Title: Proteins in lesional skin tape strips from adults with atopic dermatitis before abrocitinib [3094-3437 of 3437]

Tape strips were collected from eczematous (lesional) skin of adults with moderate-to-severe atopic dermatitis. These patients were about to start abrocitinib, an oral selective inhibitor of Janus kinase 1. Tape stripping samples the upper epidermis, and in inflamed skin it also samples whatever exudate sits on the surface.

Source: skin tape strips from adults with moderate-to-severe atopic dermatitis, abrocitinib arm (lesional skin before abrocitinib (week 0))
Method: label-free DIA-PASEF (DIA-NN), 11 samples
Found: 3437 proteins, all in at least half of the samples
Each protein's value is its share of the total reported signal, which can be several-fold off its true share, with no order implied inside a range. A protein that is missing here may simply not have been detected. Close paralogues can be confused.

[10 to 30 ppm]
ATP-binding cassette sub-family G member 1 (ABCG1) [P45844]; Disintegrin and metalloproteinase domain-containing protein 10 (ADAM10) [O14672]; Protein argonaute-4 (AGO4) [Q9HCK5]; Sodium/potassium-transporting ATPase subunit beta-3 (ATP1B3) [P54709]; B-cell lymphoma/leukemia 10 (BCL10) [O95999]; Lys-63-specific deubiquitinase BRCC36 (BRCC3) [P46736]; Cell migration-inducing and hyaluronan-binding protein (CEMIP) [Q8WUJ3]; Chitotriosidase-1 (CHIT1) [Q13231]; Calcium-activated chloride channel regulator 4 (CLCA4) [Q14CN2]; Conserved oligomeric Golgi complex subunit 3 (COG3) [Q96JB2]; Conserved oligomeric Golgi complex subunit 4 (COG4) [Q9H9E3]; Collagen alpha-1(XVII) chain (COL17A1) [Q9UMD9]; Cytochrome c oxidase assembly protein COX20, mitochondrial (COX20) [Q5RI15].
Cleavage stimulation factor subunit 3 (CSTF3) [Q12996]; Deoxycytidylate deaminase (DCTD) [P32321]; Diacylglycerol O-acyltransferase 2 (DGAT2) [Q96PD7]; Dedicator of cytokinesis protein 2 (DOCK2) [Q92608]; Dual specificity protein phosphatase 22 (DUSP22) [Q9NRW4]; Deoxyuridine 5'-triphosphate nucleotidohydrolase, mitochondrial (DUT) [P33316]; Protein EFR3 homolog A (EFR3A) [Q14156]; Peroxisomal bifunctional enzyme (EHHADH) [Q08426]; Eukaryotic translation initiation factor 2D (EIF2D) [P41214]; Engulfment and cell motility protein 3 (ELMO3) [Q96BJ8]; Gamma-enolase (ENO2) [P09104]; Erbin (ERBIN) [Q96RT1]; Enhancer of rudimentary homolog (ERH) [P84090].
Polypeptide N-acetylgalactosaminyltransferase 3 (GALNT3) [Q14435]; Glycerol-3-phosphate dehydrogenase 1-like protein (GPD1L) [Q8N335]; Holocytochrome c-type synthase (HCCS) [P53701]; 5'-deoxynucleotidase HDDC2 (HDDC2) [Q7Z4H3]; Haloacid dehalogenase-like hydrolase domain-containing protein 2 (HDHD2) [Q9H0R4]; Alpha-L-iduronidase (IDUA) [P35475]; Inverted formin-2 (INF2) [Q27J81]; Integrator complex subunit 1 (INTS1) [Q8N201]; Kinesin-like protein KIF2A (KIF2A) [O00139]; Importin subunit alpha-1 (KPNA2) [P52292]; Lysophosphatidylcholine acyltransferase 1 (LPCAT1) [Q8NF37]; Cation-dependent mannose-6-phosphate receptor (M6PR) [P20645]; Macoilin (MACO1) [Q8N5G2].
Microtubule-associated protein RP/EB family member 2 (MAPRE2) [Q15555]; Mannose-binding protein C (MBL2) [P11226]; Methylcrotonoyl-CoA carboxylase beta chain, mitochondrial (MCCC2) [Q9HCC0]; Calcium uniporter protein, mitochondrial (MCU) [Q8NE86]; Helicase MOV-10 (MOV10) [Q9HCE1]; Mannose-P-dolichol utilization defect 1 protein (MPDU1) [O75352]; Large ribosomal subunit protein mL43 (MRPL43) [Q8N983]; Large ribosomal subunit protein mL66 (MRPS18A) [Q9NVS2]; Myeloid differentiation primary response protein MyD88 (MYD88) [Q99836]; N-alpha-acetyltransferase 30 (NAA30) [Q147X3]; Nuclear factor NF-kappa-B p105 subunit (NFKB1) [P19838]; NLR family CARD domain-containing protein 4 (NLRC4) [Q9NPP4]; Nuclear pore complex protein Nup153 (NUP153) [P49790].
Nuclear pore glycoprotein p62 (NUP62) [P37198]; Nuclear RNA export factor 1 (NXF1) [Q9UBU9]; Prolyl 4-hydroxylase subunit alpha-1 (P4HA1) [P13674]; Programmed cell death protein 5 (PDCD5) [O14737]; Sister chromatid cohesion protein PDS5 homolog B (PDS5B) [Q9NTI5]; 1-phosphatidylinositol 4,5-bisphosphate phosphodiesterase gamma-2 (PLCG2) [P16885]; Liprin-alpha-3 (PPFIA3) [O75145]; Ras-related protein Rap-1A (RAP1A) [P62834]; Ribokinase (RBKS) [Q9H477]; RNA-binding protein 25 (RBM25) [P49756]; Radixin (RDX) [P35241]; Mitochondrial Rho GTPase 2 (RHOT2) [Q8IXI1]; Ribosomal protein S6 kinase alpha-1 (RPS6KA1) [Q15418].
Selenocysteine insertion sequence-binding protein 2-like (SECISBP2L) [Q93073]; Histone-lysine N-methyltransferase SETD7 (SETD7) [Q8WTS6]; Serine/threonine-protein kinase Sgk1 (SGK1) [O00141]; SH3 domain-containing kinase-binding protein 1 (SH3KBP1) [Q96B97]; Sex hormone-binding globulin (SHBG) [P04278]; Leucine-rich repeat protein SHOC-2 (SHOC2) [Q9UQ13]; Superkiller complex protein 8 (SKIC8) [Q9GZS3]; SLAIN motif-containing protein 2 (SLAIN2) [Q9P270]; SWI/SNF-related matrix-associated actin-dependent regulator of chromatin subfamily B member 1 (SMARCB1) [Q12824]; Sphingomyelin phosphodiesterase 2 (SMPD2) [O60906]; Serine/threonine-protein kinase 11-interacting protein (STK11IP) [Q8N1F8]; STE20/SPS1-related proline-alanine-rich protein kinase (STK39) [Q9UEW8]; Striatin-4 (STRN4) [Q9NRL3].
Transcriptional enhancer factor TEF-1 (TEAD1) [P28347]; THO complex subunit 2 (THOC2) [Q8NI27]; Transmembrane 9 superfamily member 1 (TM9SF1) [O15321]; Transmembrane protein 87A (TMEM87A) [Q8NBN3]; Trafficking protein particle complex subunit 9 (TRAPPC9) [Q96Q05]; E3 ubiquitin-protein ligase TRIM62 (TRIM62) [Q9BVG3]; Activating signal cointegrator 1 (TRIP4) [Q15650]; Ubiquitin carboxyl-terminal hydrolase 8 (USP8) [P40818]; Vacuolar protein sorting-associated protein 52 homolog (VPS52) [Q8N1B4]; WASH complex subunit 3 (WASHC3) [Q9Y3C0]; WD repeat-containing protein 82 (WDR82) [Q6UXN9]; Zinc finger CCCH domain-containing protein 11A (ZC3H11A) [O75152].

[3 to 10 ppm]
AP2-associated protein kinase 1 (AAK1) [Q2M2I8]; Apoptotic chromatin condensation inducer in the nucleus (ACIN1) [Q9UKV3]; Aminoacylase-1 (ACY1) [Q03154]; All-trans-retinol dehydrogenase [NAD(+)] ADH7 (ADH7) [P40394]; 2-aminoethanethiol dioxygenase (ADO) [Q96SZ5]; A-kinase anchor protein 13 (AKAP13) [Q12802]; RAC-alpha serine/threonine-protein kinase (AKT1) [P31749]; Proline-rich AKT1 substrate 1 (AKT1S1) [Q96B36]; Delta-1-pyrroline-5-carboxylate synthase (ALDH18A1) [P54886]; Dol-P-Man:Man(5)GlcNAc(2)-PP-Dol alpha-1,3-mannosyltransferase (ALG3) [Q92685]; AMP deaminase 2 (AMPD2) [Q01433]; Alpha-amylase 1B (AMY1B/AMY1C/AMY1A) [P0DTE7]; Ankyrin-1 (ANK1) [P16157]; AP-4 complex subunit beta-1 (AP4B1) [Q9Y6B7]; AP-5 complex subunit beta-1 (AP5B1) [Q2VPB7]; Apolipoprotein B receptor (APOBR) [Q0VD83]; MICOS complex subunit MIC27 (APOOL) [Q6UXV4]; Rho GTPase-activating protein 4 (ARHGAP4) [P98171]; Rho guanine nucleotide exchange factor 18 (ARHGEF18) [Q6ZSZ5].
Armadillo repeat-containing protein 6 (ARMC6) [Q6NXE6]; Armadillo-like helical domain-containing protein 3 (ARMH3) [Q5T2E6]; Arf-GAP with SH3 domain, ANK repeat and PH domain-containing protein 2 (ASAP2) [O43150]; Probable bifunctional dTTP/UTP pyrophosphatase/methyltransferase protein (ASMTL) [O95671]; Autophagy-related protein 2 homolog B (ATG2B) [Q96BY7]; Late secretory pathway protein AVL9 homolog (AVL9) [Q8NBF6]; Breakpoint cluster region protein (BCR) [P11274]; BPI fold-containing family A member 1 (BPIFA1) [Q9NP55]; Calretinin (CALB2) [P22676]; Caveolin-2 (CAV2) [P51636]; Coiled-coil and C2 domain-containing protein 1B (CC2D1B) [Q5T0F9]; Vacuolar fusion protein CCZ1 homolog B (CCZ1B/CCZ1) [P86790]; T-cell surface glycoprotein CD1b (CD1B) [P29016]; Cyclin-dependent kinase 2 (CDK2) [P24941]; Liver carboxylesterase 1 (CES1) [P23141]; Cilia- and flagella-associated protein 20 (CFAP20) [Q9Y6A4]; Chitinase domain-containing protein 1 (CHID1) [Q9BWS9]; Charged multivesicular body protein 4a (CHMP4A) [Q9BY43]; CCR4-NOT transcription complex subunit 7 (CNOT7) [Q9UIV1].
CCR4-NOT transcription complex subunit 9 (CNOT9) [Q92600]; Conserved oligomeric Golgi complex subunit 1 (COG1) [Q8WTW3]; Collagen alpha-1(I) chain (COL1A1) [P02452]; Collagen alpha-2(VI) chain (COL6A2) [P12110]; Transcriptional repressor CTCF (CTCF) [P49711]; RNA polymerase II subunit A C-terminal domain phosphatase (CTDP1) [Q9Y5B0]; Cullin-4A (CUL4A) [Q13619]; Cullin-4B (CUL4B) [Q13620]; Cytochrome b-245 light chain (CYBA) [P13498]; Dystroglycan 1 (DAG1) [Q14118]; DDB1- and CUL4-associated factor 7 (DCAF7) [P61962]; DDB1- and CUL4-associated factor 8 (DCAF8) [Q5TAQ9]; dCTP pyrophosphatase 1 (DCTPP1) [Q9H773]; Endoribonuclease Dicer (DICER1) [Q9UPY3]; DIS3-like exonuclease 2 (DIS3L2) [Q8IYB7]; Scavenger receptor cysteine-rich domain-containing protein DMBT1 (DMBT1) [Q9UGM3]; Dynein axonemal assembly factor 5 (DNAAF5) [Q86Y56]; Deoxyhypusine hydroxylase (DOHH) [Q9BU89]; 2-(3-amino-3-carboxypropyl)histidine synthase subunit 1 (DPH1) [Q9BZG8].
EH domain-containing protein 2 (EHD2) [Q9NZN4]; Translation initiation factor eIF2B subunit beta (EIF2B2) [P49770]; Translation initiation factor eIF2B subunit gamma (EIF2B3) [Q9NR50]; Glycerophosphocholine cholinephosphodiesterase ENPP6 (ENPP6) [Q6UWR7]; Exosome complex component 10 (EXOSC10) [Q01780]; Exosome complex component RRP41 (EXOSC4) [Q9NPD3]; Fatty-acid amide hydrolase 2 (FAAH2) [Q6GMR7]; Protein FAM114A2 (FAM114A2) [Q9NRY5]; Protein FAM83A (FAM83A) [Q86UY5]; Protein FAM91A1 (FAM91A1) [Q658Y4]; Protein FAM98C (FAM98C) [Q17RN3]; F-box only protein 38 (FBXO38) [Q6PIJ6]; L-fucose kinase (FCSK) [Q8N0W3]; FYVE, RhoGEF and PH domain-containing protein 3 (FGD3) [Q5JSP0]; Four and a half LIM domains protein 1 (FHL1) [Q13642]; FERM domain-containing protein 8 (FRMD8) [Q9BZ67]; Protein furry homolog-like (FRYL) [O94915]; 3-galactosyl-N-acetylglucosaminide 4-alpha-L-fucosyltransferase FUT3 (FUT3/FUT6/FUT5) [P21217]; Frizzled-1 (FZD1) [Q9UP38].
GA-binding protein alpha chain (GABPA) [Q06546]; Elongation factor G, mitochondrial (GFM1) [Q96RP9]; Gap junction beta-3 protein (GJB3) [O75712]; GEM-interacting protein (GMIP) [Q9P107]; GRAM domain-containing protein 2B (GRAMD2B) [Q96HH9]; General transcription factor 3C polypeptide 5 (GTF3C5) [Q9Y5Q8]; HEAT repeat-containing protein 1 (HEATR1) [Q9H583]; 3-hydroxyisobutyrate dehydrogenase, mitochondrial (HIBADH) [P31937]; Protein Hikeshi (HIKESHI) [Q53FT3]; HLA class II histocompatibility antigen, DQ alpha 1 chain (HLA-DQA1) [P01909]; Homer protein homolog 2 (HOMER2) [Q9NSB8]; Hornerin (HRNR) [Q86YZ3]; Interferon-induced helicase C domain-containing protein 1 (IFIH1) [Q9BYX4]; Interferon-induced protein with tetratricopeptide repeats 3 (IFIT3) [O14879]; Interferon-induced protein with tetratricopeptide repeats 5 (IFIT5) [Q13325]; Immunoglobulin lambda variable 3-21 (IGLV3-21) [P80748]; Protein Red (IK) [Q13123]; NF-kappa-B essential modulator (IKBKG) [Q9Y6K9]; Interleukin-36 beta (IL36B) [Q9NZH7].
Alpha-internexin (INA) [Q16352]; Integrator complex subunit 13 (INTS13) [Q9NVM9]; Ras GTPase-activating-like protein IQGAP2 (IQGAP2) [Q13576]; Interleukin-1 receptor-associated kinase 4 (IRAK4) [Q9NWZ3]; Iron-responsive element-binding protein 2 (IREB2) [P48200]; T-cell immunomodulatory protein (ITFG1) [Q8TB96]; Integrin alpha-V (ITGAV) [P06756]; Integrin alpha-X (ITGAX) [P20702]; Lysine-specific demethylase 5C (KDM5C) [P41229]; Uncharacterized protein KIAA0930 (KIAA0930) [Q6ICG6]; Sickle tail protein homolog (KIAA1217) [Q5T5P2]; Endoribonuclease LACTB2 (LACTB2) [Q53H82]; Leucine-rich repeat and calponin homology domain-containing protein 4 (LRCH4) [O75427]; Prolow-density lipoprotein receptor-related protein 1 (LRP1) [Q07954]; Leucine-rich repeat-containing protein 15 (LRRC15) [Q8TF66]; Volume-regulated anion channel subunit LRRC8E (LRRC8E) [Q6NSJ5]; Protein LSM14 homolog A (LSM14A) [Q8ND56]; Protein LZIC (LZIC) [Q8WZA0]; Core histone macro-H2A.2 (MACROH2A2) [Q9P0M6].
Dual specificity mitogen-activated protein kinase kinase 1 (MAP2K1) [Q02750]; Mitogen-activated protein kinase kinase kinase kinase 3 (MAP4K3) [Q8IVH8]; Mitogen-activated protein kinase kinase kinase kinase 5 (MAP4K5) [Q9Y4K4]; Methyl-CpG-binding domain protein 2 (MBD2) [Q9UBB5]; Metallo-beta-lactamase domain-containing protein 1 (MBLAC1) [A4D2B0]; Methylcrotonoyl-CoA carboxylase subunit alpha, mitochondrial (MCCC1) [Q96RQ3]; GATOR2 complex protein MIOS (MIOS) [Q9NXC5]; Target of rapamycin complex subunit LST8 (MLST8) [Q9BVC4]; Matrix metalloproteinase-19 (MMP19) [Q99542]; MORC family CW-type zinc finger protein 3 (MORC3) [Q14149]; Mannose-6-phosphate isomerase (MPI) [P34949]; 55 kDa erythrocyte membrane protein (MPP1) [Q00013]; Myb-binding protein 1A (MYBBP1A) [Q9BQG0]; Neuron navigator 3 (NAV3) [Q8IVL0]; Neurochondrin (NCDN) [Q9UBB6]; Nck-associated protein 1-like (NCKAP1L) [P55160]; Neuronal calcium sensor 1 (NCS1) [P62166]; Bifunctional heparan sulfate N-deacetylase/N-sulfotransferase 1 (NDST1) [P52848]; Negative elongation factor A (NELFA) [Q9H3P2].
Nuclear factor NF-kappa-B p100 subunit (NFKB2) [Q00653]; Transcriptional repressor NF-X1 (NFX1) [Q12986]; Nucleolar protein 9 (NOP9) [Q86U38]; Nitric oxide synthase-interacting protein (NOSIP) [Q9Y314]; Neurogenic locus notch homolog protein 2 (NOTCH2) [Q04721]; Nuclear receptor 2C2-associated protein (NR2C2AP) [Q86WQ0]; Acyl-coenzyme A diphosphatase NUDT19 (NUDT19) [A8MXV4]; ADP-ribose pyrophosphatase, mitochondrial (NUDT9) [Q9BW91]; FMR1-interacting protein NUFIP2 (NUFIP2) [Q7Z417]; Nucleoporin NUP35 (NUP35) [Q8NFH5]; Nuclear pore complex protein Nup50 (NUP50) [Q9UKX7]; Dynamin-like GTPase OPA1, mitochondrial (OPA1) [O60313]; Oxysterol-binding protein-related protein 6 (OSBPL6) [Q9BZF3]; Serine/threonine-protein kinase PAK 1 (PAK1) [Q13153]; Partitioning defective 3 homolog (PARD3) [Q8TEW0]; Pyruvate dehydrogenase phosphatase regulatory subunit, mitochondrial (PDPR) [Q8NCN5]; Sister chromatid cohesion protein PDS5 homolog A (PDS5A) [Q29RF7]; Phytanoyl-CoA dioxygenase domain-containing protein 1 (PHYHD1) [Q5SRE7]; GPI-anchor transamidase (PIGK) [Q92643].
GPI-anchor transamidase component PIGS (PIGS) [Q96S52]; Phosphatidylinositol 4-phosphate 3-kinase C2 domain-containing subunit beta (PIK3C2B) [O00750]; Presequence protease, mitochondrial (PITRM1) [Q5JRX3]; Tissue-type plasminogen activator (PLAT) [P00750]; 1-phosphatidylinositol 4,5-bisphosphate phosphodiesterase delta-3 (PLCD3) [Q8N3E9]; Pleckstrin homology domain-containing family M member 1 (PLEKHM1) [Q9Y4G2]; Pleckstrin homology domain-containing family N member 1 (PLEKHN1) [Q494U1]; Perilipin-5 (PLIN5) [Q00G26]; Pyridoxal phosphate homeostasis protein (PLPBP) [O94903]; Pleiotropic regulator 1 (PLRG1) [O43660]; Phospholipid scramblase 1 (PLSCR1) [O15162]; Mitochondrial-processing peptidase subunit beta (PMPCB) [O75439]; Podocalyxin (PODXL) [O00592]; Serum paraoxonase/arylesterase 2 (PON2) [Q15165]; Peptidyl-prolyl cis-trans isomerase D (PPID) [Q08752]; Peptidyl-prolyl cis-trans isomerase E (PPIE) [Q9UNP9]; Peptidyl-prolyl cis-trans isomerase-like 3 (PPIL3) [Q9H2H8]; Palmitoyl-protein thioesterase 1 (PPT1) [P50897]; PRELI domain containing protein 3B (PRELID3B) [Q9Y3B1].
Protein kinase C eta type (PRKCH) [P24723]; Serine/threonine-protein kinase D2 (PRKD2) [Q9BZL6]; Vitamin K-dependent protein Z (PROZ) [P22891]; Pentraxin-related protein PTX3 (PTX3) [P26022]; Periodic tryptophan protein 2 homolog (PWP2) [Q15269]; Ras-related protein Rab-12 (RAB12) [Q6IQ22]; Rap guanine nucleotide exchange factor 4 (RAPGEF4) [Q8WZA2]; Ras GTPase-activating protein 1 (RASA1) [P20936]; Retinoblastoma-binding protein 5 (RBBP5) [Q15291]; E3 ubiquitin-protein ligase RBBP6 (RBBP6) [Q7Z6E9]; Splicing factor 45 (RBM17) [Q96I25]; REST corepressor 1 (RCOR1) [Q9UKL0]; Retinol dehydrogenase 16 (RDH16) [O75452]; Ras and Rab interactor 1 (RIN1) [Q13671]; Rho-related GTP-binding protein Rho6 (RND1) [Q92730]; E3 ubiquitin-protein ligase RNF31 (RNF31) [Q96EP0]; Ribonucleoside-diphosphate reductase subunit M2 B (RRM2B) [Q7LG56]; Secretory carrier-associated membrane protein 1 (SCAMP1) [O15126]; Saccharopine dehydrogenase-like oxidoreductase (SCCPDH) [Q8NBX0].
Secernin-3 (SCRN3) [Q0VDG4]; SEC14-like protein 1 (SEC14L1) [Q92503]; Protein transport protein Sec24A (SEC24A) [O95486]; Protein transport protein Sec24B (SEC24B) [O95487]; Actin-histidine N-methyltransferase (SETD3) [Q86TU7]; SH2 domain-containing protein 4A (SH2D4A) [Q9H788]; E3 ubiquitin-protein ligase SH3RF2 (SH3RF2) [Q8TEC5]; Mitochondrial glutamate carrier 1 (SLC25A22) [Q9H936]; Solute carrier family 28 member 3 (SLC28A3) [Q9HAS3]; Solute carrier family 2, facilitated glucose transporter member 3 (SLC2A3) [P11169]; Acetyl-coenzyme A transporter 1 (SLC33A1) [O00400]; Solute carrier family 35 member E1 (SLC35E1) [Q96K37]; Solute carrier family 67 member A1 (SLC67A1) [Q96BI1]; SWI/SNF-related matrix-associated actin-dependent regulator of chromatin subfamily D member 2 (SMARCD2) [Q92925]; Sorting nexin-12 (SNX12) [Q9UMY4]; Sorting nexin-18 (SNX18) [Q96RF0]; Sorting nexin-4 (SNX4) [O95219]; Sequestosome-1 (SQSTM1) [Q13501]; Signal transducer and activator of transcription 2 (STAT2) [P52630].
Transcription elongation factor SPT6 (SUPT6H) [Q7KZ85]; tRNA (guanosine(18)-2'-O)-methyltransferase TARBP1 (TARBP1) [Q13395]; TBC1 domain family member 10A (TBC1D10A) [Q9BXI6]; TBC1 domain family member 15 (TBC1D15) [Q8TC07]; TBC1 domain family member 4 (TBC1D4) [O60343]; Tubulin-folding cofactor B (TBCB) [Q99426]; Transducin beta-like protein 3 (TBL3) [Q12788]; Telomerase protein component 1 (TEP1) [Q99973]; Thrombospondin-1 (THBS1) [P07996]; Fructose-2,6-bisphosphatase TIGAR (TIGAR) [Q9NQ88]; Toll-like receptor 3 (TLR3) [O15455]; Transmembrane emp24 domain-containing protein 1 (TMED1) [Q13445]; Transmembrane protease serine 11D (TMPRSS11D) [O60235]; Tumor necrosis factor alpha-induced protein 8 (TNFAIP8) [O95379]; Tumor protein D53 (TPD52L1) [Q16890]; Tubulin polymerization-promoting protein (TPPP) [O94811]; Tripartite motif-containing protein 5 (TRIM5) [Q9C035]; TSC22 domain family protein 2 (TSC22D2) [O75157]; Tetratricopeptide repeat protein 22 (TTC22) [Q5TAA0].
Tetratricopeptide repeat protein 27 (TTC27) [Q6P3X3]; TELO2-interacting protein 1 homolog (TTI1) [O43156]; Tubulin beta-3 chain (TUBB3) [Q13509]; Alpha-taxilin (TXLNA) [P40222]; Ubiquitin-associated domain-containing protein 2 (UBAC2) [Q8NBM4]; Ubiquitin-associated and SH3 domain-containing protein B (UBASH3B) [Q8TF42]; Ubiquilin-2 (UBQLN2) [Q9UHD9]; Protein unc-13 homolog B (UNC13B) [O14795]; Ubiquitin carboxyl-terminal hydrolase 3 (USP3) [Q9Y6I4]; Ubiquitin carboxyl-terminal hydrolase 39 (USP39) [Q53GS9]; Protein VAC14 homolog (VAC14) [Q08AM6]; Vacuolar protein sorting-associated protein 41 homolog (VPS41) [P49754]; Syndetin (VPS50) [Q96JG6]; Vesicle transport through interaction with t-SNAREs homolog 1B (VTI1B) [Q9UEU0]; Ribosome biogenesis protein WDR12 (WDR12) [Q9GZL7]; WD repeat domain phosphoinositide-interacting protein 3 (WDR45B) [Q5MNZ6]; WD repeat-containing protein 7 (WDR7) [Q9Y4E6]; YLP motif-containing protein 1 (YLPM1) [P49750]; ATP-dependent zinc metalloprotease YME1L1 (YME1L1) [Q96TA2].
Protein yippee-like 5 (YPEL5) [P62699].

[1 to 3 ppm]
Short-chain specific acyl-CoA dehydrogenase, mitochondrial (ACADS) [P16219]; Rho GTPase-activating protein 45 (ARHGAP45) [Q92619]; DENN domain-containing protein 2C (DENND2C) [Q68D51]; Enhancer of mRNA-decapping protein 3 (EDC3) [Q96F86]; Interferon-induced protein 44 (IFI44) [Q8TCB0]; La-related protein 4 (LARP4) [Q71RC2].